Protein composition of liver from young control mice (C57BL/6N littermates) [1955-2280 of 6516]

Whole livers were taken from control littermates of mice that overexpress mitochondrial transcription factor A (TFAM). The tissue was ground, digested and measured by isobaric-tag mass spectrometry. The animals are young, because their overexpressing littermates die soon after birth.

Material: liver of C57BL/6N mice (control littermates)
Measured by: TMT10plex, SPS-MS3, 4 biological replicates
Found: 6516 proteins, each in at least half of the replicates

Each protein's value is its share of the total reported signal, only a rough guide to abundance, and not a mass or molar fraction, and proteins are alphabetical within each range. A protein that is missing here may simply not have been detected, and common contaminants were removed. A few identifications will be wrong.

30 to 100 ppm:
{"symbol": "Acp5", "description": "Tartrate-resistant acid phosphatase type 5"}
{"symbol": "Afg2a", "description": "ATPase family gene 2 protein homolog A"}
{"symbol": "Afg3l1", "description": "Mitochondrial inner membrane m-AAA protease component AFG3L1"}
{"symbol": "Afm", "description": "Afamin"}
{"symbol": "Aga", "description": "N(4)-(beta-N-acetylglucosaminyl)-L-asparaginase"}
{"symbol": "Agfg2", "description": "Arf-GAP domain and FG repeat-containing protein 2"}
{"symbol": "Aif1", "description": "Allograft inflammatory factor 1"}
{"symbol": "Akap1", "description": "A-kinase anchor protein 1, mitochondrial"}
{"symbol": "Akap8", "description": "A-kinase anchor protein 8"}
{"symbol": "Akr1c18", "description": "Aldo-keto reductase family 1 member C18"}
{"symbol": "Akr1c20", "description": "Akr1c20 protein"}
{"symbol": "Akt1s1", "description": "Proline-rich AKT1 substrate 1"}
{"symbol": "Alyref", "description": "THO complex subunit 4"}
{"symbol": "Ap1m1", "description": "AP-1 complex subunit mu-1"}
{"symbol": "Apoa2", "description": "Apolipoprotein A-II"}
{"symbol": "Appl1", "description": "DCC-interacting protein 13-alpha"}
{"symbol": "Arf5", "description": "ADP-ribosylation factor 5"}
{"symbol": "Arglu1", "description": "Arginine and glutamate-rich protein 1"}
{"symbol": "Arhgap5", "description": "Rho GTPase-activating protein 5"}
{"symbol": "Arhgdib", "description": "Rho GDP-dissociation inhibitor 2"}
{"symbol": "Arhgef7", "description": "Rho guanine nucleotide exchange factor 7"}
{"symbol": "Arih1", "description": "E3 ubiquitin-protein ligase ARIH1"}
{"symbol": "Arpc3", "description": "Actin-related protein 2/3 complex subunit 3"}
{"symbol": "Arpin", "description": "Arpin"}
{"symbol": "Arsb", "description": "Arylsulfatase B"}
{"symbol": "Arvcf", "description": "Splicing regulator ARVCF"}
{"symbol": "Asah1", "description": "Acid ceramidase"}
{"symbol": "Asgr2", "description": "Asialoglycoprotein receptor 2"}
{"symbol": "Atl3", "description": "Atlastin-3"}
{"symbol": "Atp5if1", "description": "ATPase inhibitor, mitochondrial"}
{"symbol": "Atp5mk", "description": "ATP synthase F(0) complex subunit k, mitochondrial"}
{"symbol": "Atp6v1c1", "description": "V-type proton ATPase subunit C 1"}
{"symbol": "B2m", "description": "Beta-2-microglobulin"}
{"symbol": "Banf1", "description": "Barrier-to-autointegration factor"}
{"symbol": "Basp1", "description": "Brain acid soluble protein 1"}
{"symbol": "Bccip", "description": "BRCA2 and CDKN1A-interacting protein"}
{"symbol": "Bgn", "description": "Biglycan"}
{"symbol": "Blmh", "description": "Bleomycin hydrolase"}
{"symbol": "Bltp3b", "description": "Bridge-like lipid transfer protein family member 3B"}
{"symbol": "Bpnt1", "description": "3'(2'),5'-bisphosphate nucleotidase 1"}
{"symbol": "Bub3", "description": "Mitotic checkpoint protein BUB3"}
{"symbol": "Bud31", "description": "Protein BUD31 homolog"}
{"symbol": "Cab39l", "description": "Calcium-binding protein 39-like"}
{"symbol": "Ccdc51", "description": "Mitochondrial potassium channel"}
{"symbol": "Ccdc9", "description": "Coiled-coil domain-containing protein 9"}
{"symbol": "Cda", "description": "Cytidine deaminase"}
{"symbol": "Cdc73", "description": "Parafibromin"}
{"symbol": "Cebpa", "description": "CCAAT/enhancer-binding protein alpha"}
{"symbol": "Cert1", "description": "Ceramide transfer protein"}
{"symbol": "Cfdp1", "description": "Craniofacial development protein 1"}
{"symbol": "Cfi", "description": "Complement factor I"}
{"symbol": "Chmp2a", "description": "Charged multivesicular body protein 2a"}
{"symbol": "Clasp2", "description": "CLIP-associating protein 2"}
{"symbol": "Clcc1", "description": "Chloride channel CLIC-like protein 1"}
{"symbol": "Clic4", "description": "Chloride intracellular channel protein 4"}
{"symbol": "Cnn2", "description": "Calponin-2"}
{"symbol": "Cnot3", "description": "CCR4-NOT transcription complex subunit 3"}
{"symbol": "Cnpy3", "description": "Protein canopy homolog 3"}
{"symbol": "Coa6", "description": "Cytochrome c oxidase assembly factor 6 homolog"}
{"symbol": "Coasy", "description": "Bifunctional coenzyme A synthase"}
{"symbol": "Cobl", "description": "Protein cordon-bleu"}
{"symbol": "Col3a1", "description": "Collagen alpha-1(III) chain"}
{"symbol": "Colgalt1", "description": "Procollagen galactosyltransferase 1"}
{"symbol": "Comt", "description": "Catechol O-methyltransferase"}
{"symbol": "Coro1a", "description": "Coronin-1A"}
{"symbol": "Cox7c", "description": "Cytochrome c oxidase subunit 7C, mitochondrial"}
{"symbol": "Cpd", "description": "Carboxypeptidase D"}
{"symbol": "Cpq", "description": "Carboxypeptidase Q"}
{"symbol": "Crk", "description": "Adapter molecule crk"}
{"symbol": "Ctbs", "description": "Di-N-acetylchitobiase"}
{"symbol": "Cul5", "description": "Cullin-5"}
{"symbol": "Cyp2c23", "description": "Cytochrome P450 2C44"}
{"symbol": "Cyp2d22", "description": "Cytochrome P450"}
{"symbol": "Dag1", "description": "Dystroglycan 1"}
{"symbol": "Dap3", "description": "Small ribosomal subunit protein mS29"}
{"symbol": "Dazap1", "description": "DAZ-associated protein 1"}
{"symbol": "Ddah2", "description": "Putative hydrolase DDAH2"}
{"symbol": "Ddx41", "description": "Probable ATP-dependent RNA helicase DDX41"}
{"symbol": "Dhrs7b", "description": "Dehydrogenase/reductase SDR family member 7B"}
{"symbol": "Dhx29", "description": "ATP-dependent RNA helicase DHX29"}
{"symbol": "Dhx36", "description": "ATP-dependent DNA/RNA helicase DHX36"}
{"symbol": "Dnajc7", "description": "DnaJ homolog subfamily C member 7"}
{"symbol": "Dnajc9", "description": "DnaJ homolog subfamily C member 9"}
{"symbol": "Dnmt1", "description": "DNA (cytosine-5)-methyltransferase 1"}
{"symbol": "Dnpep", "description": "Aspartyl aminopeptidase"}
{"symbol": "Dpp4", "description": "Dipeptidyl peptidase 4"}
{"symbol": "Ece1", "description": "Endothelin-converting enzyme 1"}
{"symbol": "Ecm1", "description": "Extracellular matrix protein 1"}
{"symbol": "Eefsec", "description": "Selenocysteine-specific elongation factor"}
{"symbol": "Efhd2", "description": "EF-hand domain-containing protein D2"}
{"symbol": "Eif2b4", "description": "Translation initiation factor eIF2B subunit delta"}
{"symbol": "Eif3e", "description": "Eukaryotic translation initiation factor 3 subunit E"}
{"symbol": "Eif4e", "description": "Eukaryotic translation initiation factor 4E"}
{"symbol": "Emc8", "description": "ER membrane protein complex subunit 8"}
{"symbol": "Enpep", "description": "Glutamyl aminopeptidase"}
{"symbol": "Entpd5", "description": "Ectonucleoside triphosphate diphosphohydrolase 5"}
{"symbol": "Epb41l3", "description": "Band 4.1-like protein 3"}
{"symbol": "Epn2", "description": "Epsin-2"}
{"symbol": "Etnppl", "description": "Ethanolamine-phosphate phospho-lyase"}
{"symbol": "Exoc8", "description": "Exocyst complex component 8"}
{"symbol": "Fads1", "description": "Acyl-CoA (8-3)-desaturase"}
{"symbol": "Faf1", "description": "FAS-associated factor 1"}
{"symbol": "Farp2", "description": "FERM, ARHGEF and pleckstrin domain-containing protein 2"}
{"symbol": "Fcgr2", "description": "Low affinity immunoglobulin gamma Fc region receptor II"}
{"symbol": "Fcho2", "description": "F-BAR domain only protein 2"}
{"symbol": "Fen1", "description": "Flap endonuclease 1"}
{"symbol": "Fmo3", "description": "Flavin-containing monooxygenase 3"}
{"symbol": "Fmo4", "description": "Dimethylaniline monooxygenase [N-oxide-forming] 4"}
{"symbol": "Ftsj3", "description": "pre-rRNA 2'-O-ribose RNA methyltransferase FTSJ3"}
{"symbol": "Galns", "description": "N-acetylgalactosamine-6-sulfatase"}
{"symbol": "Galt", "description": "Galactose-1-phosphate uridylyltransferase"}
{"symbol": "Gclm", "description": "Glutamate--cysteine ligase regulatory subunit"}
{"symbol": "Gfm2", "description": "Ribosome-releasing factor 2, mitochondrial"}
{"symbol": "Git2", "description": "GIT ArfGAP 2"}
{"symbol": "Glg1", "description": "Golgi apparatus protein 1"}
{"symbol": "Gne", "description": "Bifunctional UDP-N-acetylglucosamine 2-epimerase/N-acetylmannosamine kinase"}
{"symbol": "Gng5", "description": "Guanine nucleotide-binding protein G(I)/G(S)/G(O) subunit gamma-5"}
{"symbol": "Gnpnat1", "description": "Glucosamine 6-phosphate N-acetyltransferase"}
{"symbol": "Gopc", "description": "Golgi-associated PDZ and coiled-coil motif-containing protein"}
{"symbol": "Gpd1l", "description": "Glycerol-3-phosphate dehydrogenase 1-like protein"}
{"symbol": "Gpx4", "description": "Phospholipid hydroperoxide glutathione peroxidase GPX4"}
{"symbol": "Gsdmd", "description": "Gasdermin-D"}
{"symbol": "Gsr", "description": "Glutathione reductase, mitochondrial"}
{"symbol": "Guf1", "description": "Translation factor Guf1, mitochondrial"}
{"symbol": "H2az2/H2az1", "description": "Histone H2A.V"}
{"symbol": "Hdhd2", "description": "Haloacid dehalogenase-like hydrolase domain-containing protein 2"}
{"symbol": "Hdhd3", "description": "Haloacid dehalogenase-like hydrolase domain-containing protein 3"}
{"symbol": "Hip1", "description": "Huntingtin-interacting protein 1"}
{"symbol": "Hnrnph2", "description": "Heterogeneous nuclear ribonucleoprotein H2"}
{"symbol": "Hykk", "description": "Hydroxylysine kinase"}
{"symbol": "Igfbp4", "description": "Insulin-like growth factor-binding protein 4"}
{"symbol": "Ilkap", "description": "Integrin-linked kinase-associated serine/threonine phosphatase 2C"}
{"symbol": "Isy1", "description": "Pre-mRNA-splicing factor ISY1 homolog"}
{"symbol": "Itgav", "description": "Integrin alpha-V"}
{"symbol": "Itprid2", "description": "Protein ITPRID2"}
{"symbol": "Jcad", "description": "Junctional cadherin 5-associated protein"}
{"symbol": "Kank2", "description": "KN motif and ankyrin repeat domain-containing protein 2"}
{"symbol": "Krt19", "description": "Keratin, type I cytoskeletal 19"}
{"symbol": "Kyat1", "description": "Kynurenine--oxoglutarate transaminase 1"}
{"symbol": "Larp7", "description": "La-related protein 7"}
{"symbol": "Lars2", "description": "Probable leucine--tRNA ligase, mitochondrial"}
{"symbol": "Lipa", "description": "Lysosomal acid lipase/cholesteryl ester hydrolase"}
{"symbol": "Lpl", "description": "Lipoprotein lipase"}
{"symbol": "Lrrc40", "description": "Leucine-rich repeat-containing protein 40"}
{"symbol": "Lsm14a", "description": "Protein LSM14 homolog A"}
{"symbol": "Lsm4", "description": "U6 snRNA-associated Sm-like protein LSm4"}
{"symbol": "Lzic", "description": "Protein LZIC"}
{"symbol": "M6pr", "description": "Cation-dependent mannose-6-phosphate receptor"}
{"symbol": "Magi1", "description": "Membrane-associated guanylate kinase, WW and PDZ domain-containing protein 1"}
{"symbol": "Magoh/Magohb", "description": "Protein mago nashi homolog"}
{"symbol": "Mapk1", "description": "Mitogen-activated protein kinase 1"}
{"symbol": "Mapkapk2", "description": "MAP kinase-activated protein kinase 2"}
{"symbol": "Mcee", "description": "Methylmalonyl-CoA epimerase, mitochondrial"}
{"symbol": "Mcm4", "description": "DNA replication licensing factor MCM4"}
{"symbol": "Mipep", "description": "Mitochondrial intermediate peptidase"}
{"symbol": "Mlycd", "description": "Malonyl-CoA decarboxylase, mitochondrial"}
{"symbol": "Mmaa", "description": "Methylmalonic aciduria type A homolog, mitochondrial"}
{"symbol": "Mrc1", "description": "Macrophage mannose receptor 1"}
{"symbol": "Mri1", "description": "Methylthioribose-1-phosphate isomerase"}
{"symbol": "Mrpl2", "description": "Large ribosomal subunit protein uL2m"}
{"symbol": "Mrpl24", "description": "Large ribosomal subunit protein uL24m"}
{"symbol": "Mrpl30", "description": "Large ribosomal subunit protein uL30m"}
{"symbol": "Mrpl37", "description": "Large ribosomal subunit protein mL37"}
{"symbol": "Mrpl4", "description": "Large ribosomal subunit protein uL4m"}
{"symbol": "Mrpl46", "description": "Large ribosomal subunit protein mL46"}
{"symbol": "Mrpl47", "description": "Large ribosomal subunit protein uL29m"}
{"symbol": "Mrps12", "description": "Small ribosomal subunit protein uS12m"}
{"symbol": "Mrps23", "description": "Small ribosomal subunit protein mS23"}
{"symbol": "Mtch2", "description": "Mitochondrial carrier homolog 2"}
{"symbol": "Mtif2", "description": "Translation initiation factor IF-2, mitochondrial"}
{"symbol": "Mtres1", "description": "Mitochondrial transcription rescue factor 1"}
{"symbol": "Nab2", "description": "NGFI-A-binding protein 2"}
{"symbol": "Naga", "description": "Alpha-N-acetylgalactosaminidase"}
{"symbol": "Naxd", "description": "ATP-dependent (S)-NAD(P)H-hydrate dehydratase"}
{"symbol": "Nbn", "description": "Nibrin"}
{"symbol": "Ncor2", "description": "Nuclear receptor corepressor 2"}
{"symbol": "Ndufa2", "description": "NADH dehydrogenase [ubiquinone] 1 alpha subcomplex subunit 2"}
{"symbol": "Ndufa8", "description": "NADH dehydrogenase [ubiquinone] 1 alpha subcomplex subunit 8"}
{"symbol": "Nedd8", "description": "Ubiquitin-like protein NEDD8"}
{"symbol": "Nelfa", "description": "Negative elongation factor A"}
{"symbol": "Nfu1", "description": "NFU1 iron-sulfur cluster scaffold homolog, mitochondrial"}
{"symbol": "Nln", "description": "Neurolysin, mitochondrial"}
{"symbol": "Nqo2", "description": "Ribosyldihydronicotinamide dehydrogenase [quinone]"}
{"symbol": "Nt5c3a", "description": "Cytosolic 5'-nucleotidase 3A"}
{"symbol": "Nubpl", "description": "Iron-sulfur cluster transfer protein NUBPL"}
{"symbol": "Nudt21", "description": "Cleavage and polyadenylation specificity factor subunit 5"}
{"symbol": "Nup62", "description": "Nuclear pore glycoprotein p62"}
{"symbol": "Nxf1", "description": "Nuclear RNA export factor 1"}
{"symbol": "Ogfr", "description": "Opioid growth factor receptor"}
{"symbol": "Oplah", "description": "5-oxoprolinase"}
{"symbol": "Oxr1", "description": "Oxidation resistance protein 1"}
{"symbol": "Pabpn1", "description": "Polyadenylate-binding protein 2"}
{"symbol": "Pank1", "description": "Pantothenate kinase 1"}
{"symbol": "Parn", "description": "Poly(A)-specific ribonuclease PARN"}
{"symbol": "Parp14", "description": "Protein mono-ADP-ribosyltransferase PARP14"}
{"symbol": "Pcbd2", "description": "Pterin-4-alpha-carbinolamine dehydratase 2"}
{"symbol": "Pcnt", "description": "Pericentrin"}
{"symbol": "Pdcd4", "description": "Programmed cell death protein 4"}
{"symbol": "Pdcd5", "description": "Programmed cell death protein 5"}
{"symbol": "Pex5", "description": "Peroxisomal targeting signal 1 receptor"}
{"symbol": "Pfdn2", "description": "Prefoldin subunit 2"}
{"symbol": "Pfdn5", "description": "Prefoldin subunit 5"}
{"symbol": "Pgam5", "description": "Serine/threonine-protein phosphatase PGAM5, mitochondrial"}
{"symbol": "Phf3", "description": "PHD finger protein 3"}
{"symbol": "Phlda1", "description": "Pleckstrin homology-like domain family A member 1"}
{"symbol": "Pisd", "description": "Phosphatidylserine decarboxylase proenzyme, mitochondrial"}
{"symbol": "Pkn2", "description": "Serine/threonine-protein kinase N2"}
{"symbol": "Plekho2", "description": "Pleckstrin homology domain-containing family O member 2"}
{"symbol": "Poldip2", "description": "Polymerase delta-interacting protein 2"}
{"symbol": "Ppil1", "description": "Peptidyl-prolyl cis-trans isomerase-like 1"}
{"symbol": "Ppp4r1", "description": "Serine/threonine-protein phosphatase 4 regulatory subunit 1"}
{"symbol": "Ppp4r3a", "description": "Serine/threonine-protein phosphatase 4 regulatory subunit 3A"}
{"symbol": "Ppp5c", "description": "Serine/threonine-protein phosphatase 5"}
{"symbol": "Prkra", "description": "Interferon-inducible double-stranded RNA-dependent protein kinase activator A"}
{"symbol": "Prox1", "description": "Prospero homeobox protein 1"}
{"symbol": "Prpf38b", "description": "Pre-mRNA-splicing factor 38B"}
{"symbol": "Prrc2b", "description": "Protein PRRC2B"}
{"symbol": "Psma6", "description": "Proteasome subunit alpha type-6"}
{"symbol": "Psmb4", "description": "Proteasome subunit beta type-4"}
{"symbol": "Psmb8", "description": "Proteasome subunit beta type-8"}
{"symbol": "Psmd14", "description": "26S proteasome non-ATPase regulatory subunit 14"}
{"symbol": "Psmg1", "description": "Proteasome assembly chaperone 1"}
{"symbol": "Ptprd", "description": "Receptor-type tyrosine-protein phosphatase delta"}
{"symbol": "Ptrh2", "description": "Peptidyl-tRNA hydrolase 2, mitochondrial"}
{"symbol": "Pts", "description": "6-pyruvoyl tetrahydrobiopterin synthase"}
{"symbol": "Pum2", "description": "Pumilio homolog 2"}
{"symbol": "Rab14", "description": "Ras-related protein Rab-14"}
{"symbol": "Rabgap1", "description": "Rab GTPase-activating protein 1"}
{"symbol": "Rad21", "description": "Double-strand-break repair protein rad21 homolog"}
{"symbol": "Rarres2", "description": "Retinoic acid receptor responder protein 2"}
{"symbol": "Rasip1", "description": "Ras-interacting protein 1"}
{"symbol": "Rbm7", "description": "RNA-binding protein 7"}
{"symbol": "Rbpms", "description": "RNA-binding protein with multiple splicing"}
{"symbol": "Rcc2", "description": "Protein RCC2"}
{"symbol": "Rexo4", "description": "RNA exonuclease 4"}
{"symbol": "Rfc4", "description": "Replication factor C subunit 4"}
{"symbol": "Rnf181", "description": "E3 ubiquitin-protein ligase RNF181"}
{"symbol": "Rpap3", "description": "RNA polymerase II-associated protein 3"}
{"symbol": "Rufy1", "description": "RUN and FYVE domain-containing protein 1"}
{"symbol": "S100a10", "description": "Protein S100-A10"}
{"symbol": "Sacm1l", "description": "Phosphatidylinositol-3-phosphatase SAC1"}
{"symbol": "Scarb1", "description": "Scavenger receptor class B member 1"}
{"symbol": "Scrn2", "description": "Secernin-2"}
{"symbol": "Scrn3", "description": "Secernin-3"}
{"symbol": "Sec24c", "description": "SEC24 homolog C, COPII coat complex component"}
{"symbol": "Sec24d", "description": "SEC24 homolog D, COPII coat complex component"}
{"symbol": "Sec63", "description": "Translocation protein SEC63 homolog"}
{"symbol": "Selenoh", "description": "Selenoprotein H"}
{"symbol": "Septin10", "description": "Septin-10"}
{"symbol": "Serpina6", "description": "Corticosteroid-binding globulin"}
{"symbol": "Serpinf1", "description": "Pigment epithelium-derived factor"}
{"symbol": "Setd3", "description": "Actin-histidine N-methyltransferase"}
{"symbol": "Sf3b6", "description": "Splicing factor 3B subunit 6"}
{"symbol": "Sfn", "description": "14-3-3 protein sigma"}
{"symbol": "Sh3bp2", "description": "SH3 domain-binding protein 2"}
{"symbol": "Sh3glb1", "description": "Endophilin-B1"}
{"symbol": "Sh3glb2", "description": "Endophilin-B2"}
{"symbol": "Shfl", "description": "Shiftless antiviral inhibitor of ribosomal frameshifting protein homolog"}
{"symbol": "Shpk", "description": "Sedoheptulokinase"}
{"symbol": "Sirt5", "description": "NAD-dependent protein deacylase sirtuin-5, mitochondrial"}
{"symbol": "Skic2", "description": "Superkiller complex protein 2"}
{"symbol": "Skp1", "description": "S-phase kinase-associated protein 1"}
{"symbol": "Slain2", "description": "SLAIN motif-containing protein 2"}
{"symbol": "Slc25a10", "description": "Mitochondrial dicarboxylate carrier"}
{"symbol": "Slc25a20", "description": "Mitochondrial carnitine/acylcarnitine carrier protein"}
{"symbol": "Slc38a3", "description": "Sodium-coupled neutral amino acid transporter 3"}
{"symbol": "Slc3a2", "description": "Amino acid transporter heavy chain SLC3A2"}
{"symbol": "Slc4a1", "description": "Band 3 anion transport protein"}
{"symbol": "Smap1", "description": "Stromal membrane-associated protein 1"}
{"symbol": "Smarce1", "description": "SWI/SNF-related matrix-associated actin-dependent regulator of chromatin subfamily E member 1"}
{"symbol": "Spag7", "description": "Sperm-associated antigen 7"}
{"symbol": "Srm", "description": "Spermidine synthase"}
{"symbol": "Srsf10", "description": "Serine/arginine-rich splicing factor 10"}
{"symbol": "Srsf6", "description": "Serine/arginine-rich splicing factor 6"}
{"symbol": "Srsf7", "description": "Serine/arginine-rich splicing factor 7"}
{"symbol": "Stam", "description": "Signal transducing adapter molecule 1"}
{"symbol": "Stat5b", "description": "Signal transducer and activator of transcription 5B"}
{"symbol": "Stbd1", "description": "Starch-binding domain-containing protein 1"}
{"symbol": "Stom", "description": "Stomatin"}
{"symbol": "Sts", "description": "Steryl-sulfatase"}
{"symbol": "Stx12", "description": "Syntaxin-12"}
{"symbol": "Stxbp3", "description": "Syntaxin-binding protein 3"}
{"symbol": "Sugct", "description": "Succinyl-CoA:glutarate CoA-transferase"}
{"symbol": "Supt6h", "description": "Transcription elongation factor SPT6"}
{"symbol": "Surf6", "description": "Surfeit locus protein 6"}
{"symbol": "Szrd1", "description": "SUZ RNA-binding domain-containing"}
{"symbol": "Tango2", "description": "Transport and Golgi organization 2 homolog"}
{"symbol": "Tfip11", "description": "Tuftelin-interacting protein 11"}
{"symbol": "Tgfbi", "description": "Transforming growth factor-beta-induced protein ig-h3"}
{"symbol": "Thumpd1", "description": "THUMP domain-containing protein 1"}
{"symbol": "Timm50", "description": "Mitochondrial import inner membrane translocase subunit TIM50"}
{"symbol": "Tjp3", "description": "Tight junction protein ZO-3"}
{"symbol": "Tmsb10", "description": "Thymosin beta-10"}
{"symbol": "Tmt1a", "description": "Methyltransferase like 7A1"}
{"symbol": "Tns3", "description": "Tensin-3"}
{"symbol": "Tpp1", "description": "Tripeptidyl-peptidase 1"}
{"symbol": "Tut4", "description": "Terminal uridylyltransferase 4"}
{"symbol": "Tut7", "description": "Terminal uridylyltransferase 7"}
{"symbol": "Uaca", "description": "Uveal autoantigen with coiled-coil domains and ankyrin repeats"}
{"symbol": "Ubap2", "description": "Ubiquitin-associated protein 2"}
{"symbol": "Ube2k", "description": "Ubiquitin-conjugating enzyme E2 K"}
{"symbol": "Ube2o", "description": "(E3-independent) E2 ubiquitin-conjugating enzyme UBE2O"}
{"symbol": "Ubl4a", "description": "Ubiquitin-like protein 4A"}
{"symbol": "Ubxn6", "description": "UBX domain-containing protein 6"}
{"symbol": "Uck1", "description": "Uridine-cytidine kinase 1"}
{"symbol": "Ufc1", "description": "Ubiquitin-fold modifier-conjugating enzyme 1"}
{"symbol": "Ugdh", "description": "UDP-glucose 6-dehydrogenase"}
{"symbol": "Ugt2b1", "description": "UDP-glucuronosyltransferase"}
{"symbol": "Ugt3a2", "description": "UDP-glucuronosyltransferase 3A2"}
{"symbol": "Upf2", "description": "Regulator of nonsense transcripts 2"}
{"symbol": "Usp16", "description": "Ubiquitin carboxyl-terminal hydrolase 16"}
{"symbol": "Usp4", "description": "Ubiquitin carboxyl-terminal hydrolase 4"}
{"symbol": "Usp7", "description": "Ubiquitin carboxyl-terminal hydrolase 7"}
{"symbol": "Vasp", "description": "Vasodilator-stimulated phosphoprotein"}
{"symbol": "Vcam1", "description": "Vascular cell adhesion protein 1"}
{"symbol": "Vps25", "description": "Vacuolar protein-sorting-associated protein 25"}
{"symbol": "Vps37b", "description": "Vacuolar protein sorting-associated protein 37B"}
{"symbol": "Vtn", "description": "Vitronectin"}
{"symbol": "Wars1", "description": "Tryptophan--tRNA ligase, cytoplasmic"}
{"symbol": "Wasl", "description": "Actin nucleation-promoting factor WASL"}
{"symbol": "Yars2", "description": "Tyrosine--tRNA ligase, mitochondrial"}
{"symbol": "Ythdf3", "description": "YTH domain-containing family protein 3"}
{"symbol": "Ywhab", "description": "14-3-3 protein beta/alpha"}
{"symbol": "Ywhaq", "description": "14-3-3 protein theta"}
{"symbol": "Znf622", "description": "Cytoplasmic 60S subunit biogenesis factor ZNF622"}
{"symbol": "Zpr1", "description": "Zinc finger protein ZPR1"}